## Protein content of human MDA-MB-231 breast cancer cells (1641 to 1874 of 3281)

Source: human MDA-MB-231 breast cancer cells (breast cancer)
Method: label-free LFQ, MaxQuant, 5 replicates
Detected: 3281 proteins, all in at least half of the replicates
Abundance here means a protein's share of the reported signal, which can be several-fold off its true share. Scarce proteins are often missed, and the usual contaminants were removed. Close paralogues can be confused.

| symbol | protein | abundance (ppm) |
| --- | --- | --- |
| TXNDC9 | Thioredoxin domain-containing protein 9 | 72 |
| PPP2R2A | Serine/threonine-protein phosphatase 2A 55 kDa regulatory subunit B alpha isoform | 72 |
| LMAN2 | Vesicular integral-membrane protein VIP36 | 72 |
| ERRFI1 | ERBB receptor feedback inhibitor 1 | 72 |
| UQCRFS1/UQCRFS1P1 | Cytochrome b-c1 complex subunit Rieske, mitochondrial | 72 |
| SPTLC1 | Serine palmitoyltransferase 1 | 72 |
| NDUFA6 | NADH dehydrogenase [ubiquinone] 1 alpha subcomplex subunit 6 | 72 |
| YES1 | Tyrosine-protein kinase Yes | 72 |
| ENDOD1 | Endonuclease domain-containing 1 protein | 72 |
| SCFD1 | Sec1 family domain-containing protein 1 | 72 |
| ILK | Scaffold protein ILK | 72 |
| SNRNP40 | U5 small nuclear ribonucleoprotein 40 kDa protein | 71 |
| AAMDC | Mth938 domain-containing protein | 71 |
| FLII | Protein flightless-1 homolog | 71 |
| DFFA | DNA fragmentation factor subunit alpha | 71 |
| RDH11 | Retinol dehydrogenase 11 | 71 |
| NUP153 | Nuclear pore complex protein Nup153 | 71 |
| IDE | Insulin-degrading enzyme | 71 |
| NDRG3 | Protein NDRG3 | 71 |
| GAPVD1 | GTPase-activating protein and VPS9 domain-containing protein 1 | 71 |
| CIAO2B | Cytosolic iron-sulfur assembly component 2B | 71 |
| TNKS1BP1 | 182 kDa tankyrase-1-binding protein | 71 |
| CREB1 | Cyclic AMP-responsive element-binding protein 1 | 71 |
| AP1G1 | AP-1 complex subunit gamma-1 | 71 |
| IQGAP3 | Ras GTPase-activating-like protein IQGAP3 | 71 |
| DUSP3 | Dual specificity protein phosphatase 3 | 71 |
| MRPS18B | Small ribosomal subunit protein mS40 | 71 |
| COPS5 | COP9 signalosome complex subunit 5 | 71 |
| IPO9 | Importin-9 | 71 |
| QDPR | Dihydropteridine reductase | 71 |
| ARL2 | ADP-ribosylation factor-like protein 2 | 71 |
| FERMT2 | Fermitin family homolog 2 | 71 |
| TIMM8A | Mitochondrial import inner membrane translocase subunit Tim8 A | 71 |
| CLIC6 | Chloride intracellular channel protein 6 | 70 |
| PRSS23 | Serine protease 23 | 70 |
| SLTM | SAFB-like transcription modulator | 70 |
| DDX19A | ATP-dependent RNA helicase DDX19A | 70 |
| PYCR2 | Pyrroline-5-carboxylate reductase 2 | 70 |
| PPAT | Amidophosphoribosyltransferase | 70 |
| CD47 | Leukocyte surface antigen CD47 | 70 |
| YTHDF2 | YTH domain-containing family protein 2 | 70 |
| IFIT1 | Antiviral innate immune response effector IFIT1 | 70 |
| IMPA1 | Inositol monophosphatase 1 | 70 |
| AFAP1L2 | Actin filament-associated protein 1-like 2 | 70 |
| POLR2E | DNA-directed RNA polymerases I, II, and III subunit RPABC1 | 70 |
| IGF2BP3 | Insulin-like growth factor 2 mRNA-binding protein 3 | 69 |
| RAB8A | Ras-related protein Rab-8A | 69 |
| TPP2 | Tripeptidyl-peptidase 2 | 69 |
| UGGT1 | UDP-glucose:glycoprotein glucosyltransferase 1 | 69 |
| NCSTN | Nicastrin | 69 |
| RIPK1 | Receptor-interacting serine/threonine-protein kinase 1 | 69 |
| NDUFS1 | NADH-ubiquinone oxidoreductase 75 kDa subunit, mitochondrial | 69 |
| POLDIP3 | Polymerase delta-interacting protein 3 | 69 |
| TCERG1 | Transcription elongation regulator 1 | 69 |
| MIX23 | Protein MIX23 | 69 |
| SVIL | Supervillin | 69 |
| CMTR1 | Cap-specific mRNA (nucleoside-2'-O-)-methyltransferase 1 | 69 |
| TRIP11 | Thyroid receptor-interacting protein 11 | 69 |
| PPM1B | Protein phosphatase 1B | 68 |
| C11orf68 | UPF0696 protein C11orf68 | 68 |
| GATD3 | Glutamine amidotransferase-like class 1 domain-containing protein 3, mitochondrial | 68 |
| FXR2 | RNA-binding protein FXR2 | 68 |
| PDS5A | Sister chromatid cohesion protein PDS5 homolog A | 68 |
| TMEM167A | Protein kish-A | 68 |
| MSH2 | DNA mismatch repair protein Msh2 | 68 |
| ZPR1 | Zinc finger protein ZPR1 | 68 |
| NAE1 | NEDD8-activating enzyme E1 regulatory subunit | 68 |
| SEC24D | Protein transport protein Sec24D | 68 |
| FNBP1 | Formin-binding protein 1 | 68 |
| ATP6V1E1 | V-type proton ATPase subunit E 1 | 68 |
| GNAS | Guanine nucleotide-binding protein G(s) subunit alpha isoforms short | 68 |
| PMPCA | Mitochondrial-processing peptidase subunit alpha | 68 |
| APEH | Acylamino-acid-releasing enzyme | 68 |
| ZFR | Zinc finger RNA-binding protein | 68 |
| NCKAP1 | Nck-associated protein 1 | 67 |
| CAB39 | Calcium-binding protein 39 | 67 |
| NAPG | Gamma-soluble NSF attachment protein | 67 |
| GSDMD | Gasdermin-D | 67 |
| SDHC | Succinate dehydrogenase cytochrome b560 subunit, mitochondrial | 67 |
| RBM42 | RNA-binding protein 42 | 67 |
| ECHDC1 | Ethylmalonyl-CoA decarboxylase | 67 |
| PRKACA | cAMP-dependent protein kinase catalytic subunit alpha | 67 |
| DR1 | Protein Dr1 | 67 |
| SMAD3 | Mothers against decapentaplegic homolog 3 | 67 |
| NOMO1 | BOS complex subunit NOMO1 | 67 |
| AXL | Tyrosine-protein kinase receptor UFO | 67 |
| ARL1 | ADP-ribosylation factor-like protein 1 | 67 |
| PCYT1A/PCYT1B | Choline-phosphate cytidylyltransferase A | 67 |
| OARD1 | ADP-ribose glycohydrolase OARD1 | 67 |
| DNM1L | Dynamin-1-like protein | 67 |
| STX5 | Syntaxin-5 | 67 |
| MIEN1 | Migration and invasion enhancer 1 | 67 |
| PNPT1 | Polyribonucleotide nucleotidyltransferase 1, mitochondrial | 67 |
| CHORDC1 | Cysteine and histidine-rich domain-containing protein 1 | 67 |
| CCAR1 | Cell division cycle and apoptosis regulator protein 1 | 67 |
| ATP2B4 | Plasma membrane calcium-transporting ATPase 4 | 67 |
| KYAT3 | Kynurenine--oxoglutarate transaminase 3 | 67 |
| GTF2F2 | General transcription factor IIF subunit 2 | 67 |
| MAD2L1 | Mitotic spindle assembly checkpoint protein MAD2A | 67 |
| CPD | Carboxypeptidase D | 66 |
| NRP1 | Neuropilin-1 | 66 |
| ACYP1 | Acylphosphatase-1 | 66 |
| HSDL2 | Hydroxysteroid dehydrogenase-like protein 2 | 66 |
| FAM136A | Protein FAM136A | 66 |
| GTPBP4 | GTP-binding protein 4 | 66 |
| NOLC1 | Nucleolar and coiled-body phosphoprotein 1 | 66 |
| NOC2L | Nucleolar complex protein 2 homolog | 66 |
| ATXN10 | Ataxin-10 | 66 |
| GLTP | Glycolipid transfer protein | 66 |
| PLAT | Tissue-type plasminogen activator | 66 |
| GLB1 | Beta-galactosidase | 66 |
| ERC1 | ELKS/Rab6-interacting/CAST family member 1 | 66 |
| FKBP5 | Peptidyl-prolyl cis-trans isomerase FKBP5 | 66 |
| MFSD10 | Major facilitator superfamily domain-containing protein 10 | 66 |
| ATOX1 | Copper transport protein ATOX1 | 66 |
| CCS | Copper chaperone for superoxide dismutase | 66 |
| UROD | Uroporphyrinogen decarboxylase | 66 |
| PRPF31 | U4/U6 small nuclear ribonucleoprotein Prp31 | 66 |
| TOMM6 | Mitochondrial import receptor subunit TOM6 homolog | 66 |
| NT5C2 | Cytosolic purine 5'-nucleotidase | 65 |
| GMPPB | Mannose-1-phosphate guanylyltransferase catalytic subunit beta | 65 |
| USP39 | Ubiquitin carboxyl-terminal hydrolase 39 | 65 |
| TSG101 | Tumor susceptibility gene 101 protein | 65 |
| FARSA | Phenylalanine--tRNA ligase alpha subunit | 65 |
| DKFZp686A1765 | Tumor protein D52-like 2, isoform CRA_f | 65 |
| UBA3 | NEDD8-activating enzyme E1 catalytic subunit | 65 |
| DHCR7 | 7-dehydrocholesterol reductase | 65 |
| MPZL1 | Myelin protein zero-like protein 1 | 65 |
| COX5A | Cytochrome c oxidase subunit 5A, mitochondrial | 65 |
| GET4 | Golgi to ER traffic protein 4 homolog | 65 |
| EPB41L2 | Band 4.1-like protein 2 | 65 |
| TMX3 | Protein disulfide-isomerase TMX3 | 65 |
| BUD31 | Protein BUD31 homolog | 65 |
| PGAM5 | Serine/threonine-protein phosphatase PGAM5, mitochondrial | 65 |
| NDUFS3 | NADH dehydrogenase [ubiquinone] iron-sulfur protein 3, mitochondrial | 65 |
| MCFD2 | Multiple coagulation factor deficiency protein 2 | 64 |
| LPCAT1 | Lysophosphatidylcholine acyltransferase 1 | 64 |
| EIF1AD | Probable RNA-binding protein EIF1AD | 64 |
| MMP14 | Matrix metalloproteinase-14 | 64 |
| PDXK | Pyridoxal kinase | 64 |
| DYNC1LI2 | Cytoplasmic dynein 1 light intermediate chain 2 | 64 |
| HDAC1 | Histone deacetylase 1 | 64 |
| LETM1 | Mitochondrial proton/calcium exchanger protein | 64 |
| YLPM1 | YLP motif-containing protein 1 | 64 |
| GLG1 | Golgi apparatus protein 1 | 64 |
| MMS19 | MMS19 nucleotide excision repair protein homolog | 64 |
| ARHGEF1 | Rho guanine nucleotide exchange factor 1 | 64 |
| UBE2H | Ubiquitin-conjugating enzyme E2 H | 64 |
| NSUN2 | RNA cytosine C(5)-methyltransferase NSUN2 | 64 |
| RRM1 | Ribonucleoside-diphosphate reductase large subunit | 64 |
| PPP1R18 | Phostensin | 63 |
| ACOT13 | Acyl-coenzyme A thioesterase 13 | 63 |
| HAGH | Hydroxyacylglutathione hydrolase, mitochondrial | 63 |
| CRKL | Crk-like protein | 63 |
| TP53 | Cellular tumor antigen p53 | 63 |
| ZC3HAV1L | Zinc finger CCCH-type antiviral protein 1-like | 63 |
| EIF2AK2 | Interferon-induced, double-stranded RNA-activated protein kinase | 63 |
| NRM | Nurim | 63 |
| CYB5R1 | NADH-cytochrome b5 reductase 1 | 63 |
| TBCD | Tubulin-specific chaperone D | 63 |
| AGFG1 | Arf-GAP domain and FG repeat-containing protein 1 | 63 |
| RASA1 | Ras GTPase-activating protein 1 | 63 |
| C11orf54 | Ester hydrolase C11orf54 | 63 |
| CIAPIN1 | Anamorsin | 63 |
| NUP133 | Nuclear pore complex protein Nup133 | 63 |
| LUC7L3 | Luc7-like protein 3 | 63 |
| TFPI2 | Tissue factor pathway inhibitor 2 | 63 |
| POLDIP2 | Polymerase delta-interacting protein 2 | 63 |
| MRPL49 | Large ribosomal subunit protein mL49 | 63 |
| SRP54 | Signal recognition particle subunit SRP54 | 63 |
| DCPS | m7GpppX diphosphatase | 63 |
| DDX23 | Probable ATP-dependent RNA helicase DDX23 | 62 |
| LRRC47 | Leucine-rich repeat-containing protein 47 | 62 |
| ADAM10 | Disintegrin and metalloproteinase domain-containing protein 10 | 62 |
| LRPAP1 | Alpha-2-macroglobulin receptor-associated protein | 62 |
| SAMM50 | Sorting and assembly machinery component 50 homolog | 62 |
| CLPB | Mitochondrial disaggregase | 62 |
| SRSF4 | Serine/arginine-rich splicing factor 4 | 62 |
| DHPS | Deoxyhypusine synthase | 62 |
| AASDHPPT | L-aminoadipate-semialdehyde dehydrogenase-phosphopantetheinyl transferase | 62 |
| PLAUR | Urokinase plasminogen activator surface receptor | 62 |
| PLOD2 | Procollagen-lysine,2-oxoglutarate 5-dioxygenase 2 | 62 |
| NUP88 | Nuclear pore complex protein Nup88 | 62 |
| RANBP3 | Ran-binding protein 3 | 62 |
| ELMO2 | Engulfment and cell motility protein 2 | 62 |
| STIM1 | Stromal interaction molecule 1 | 62 |
| SRPRA | Signal recognition particle receptor subunit alpha | 62 |
| NUP54 | Nucleoporin p54 | 62 |
| MRPS11 | Small ribosomal subunit protein uS11m | 61 |
| SUN1 | SUN domain-containing protein 1 | 61 |
| OPA1 | Dynamin-like GTPase OPA1, mitochondrial | 61 |
| NTMT1 | N-terminal Xaa-Pro-Lys N-methyltransferase 1 | 61 |
| OXA1L | Mitochondrial inner membrane protein OXA1L | 61 |
| EIF2B2 | Translation initiation factor eIF2B subunit beta | 61 |
| HEXB | Beta-hexosaminidase subunit beta | 61 |
| LUC7L | Putative RNA-binding protein Luc7-like 1 | 61 |
| AP3M1 | AP-3 complex subunit mu-1 | 61 |
| MRPS17 | Small ribosomal subunit protein uS17m | 61 |
| DPP9 | Dipeptidyl peptidase 9 | 61 |
| ACADM | Medium-chain specific acyl-CoA dehydrogenase, mitochondrial | 61 |
| PNN | Pinin | 61 |
| UTRN | Utrophin | 61 |
| MPHOSPH6 | M-phase phosphoprotein 6 | 61 |
| PTRHD1 | Putative peptidyl-tRNA hydrolase PTRHD1 | 61 |
| HERC4 | Probable E3 ubiquitin-protein ligase HERC4 | 61 |
| PRPF6 | Pre-mRNA-processing factor 6 | 61 |
| NR2C2AP | Nuclear receptor 2C2-associated protein | 61 |
| NDUFAF2 | NADH dehydrogenase [ubiquinone] 1 alpha subcomplex assembly factor 2 | 61 |
| EXOSC1 | Exosome complex component CSL4 | 60 |
| PAPSS2 | Bifunctional 3'-phosphoadenosine 5'-phosphosulfate synthase 2 | 60 |
| COPS2 | COP9 signalosome complex subunit 2 | 60 |
| LIMS1 | LIM and senescent cell antigen-like-containing domain protein | 60 |
| CRYZ | Quinone oxidoreductase | 60 |
| DCTN4 | Dynactin subunit 4 | 60 |
| GMDS | GDP-mannose 4,6 dehydratase | 60 |
| CBX1 | Chromobox protein homolog 1 | 60 |
| ITGA5 | Integrin alpha-5 | 60 |
| TPM1 | Tropomyosin alpha-1 chain | 60 |
| ADAM8 | Disintegrin and metalloproteinase domain-containing protein 8 | 60 |
| PGP | Glycerol-3-phosphate phosphatase | 60 |
| SPCS2 | Signal peptidase complex subunit 2 | 60 |
| EPS15L1 | Epidermal growth factor receptor substrate 15-like 1 | 60 |
| DDX42 | ATP-dependent RNA helicase DDX42 | 60 |
| NFU1 | NFU1 iron-sulfur cluster scaffold homolog, mitochondrial | 60 |
| ATP6V1C1 | V-type proton ATPase subunit C 1 | 60 |
| RAB35 | Ras-related protein Rab-35 | 60 |
| KPNA3 | Importin subunit alpha-4 | 60 |
| SLC38A2 | Sodium-coupled neutral amino acid symporter 2 | 60 |
| ACAD9 | Complex I assembly factor ACAD9, mitochondrial | 59 |
| LNPK | Endoplasmic reticulum junction formation protein lunapark | 59 |
| B4DH07 | Presequence protease, mitochondrial | 59 |
| PTPN14 | Tyrosine-protein phosphatase non-receptor type 14 | 59 |
| SF3B4 | Splicing factor 3B subunit 4 | 59 |
| SDF4 | 45 kDa calcium-binding protein | 59 |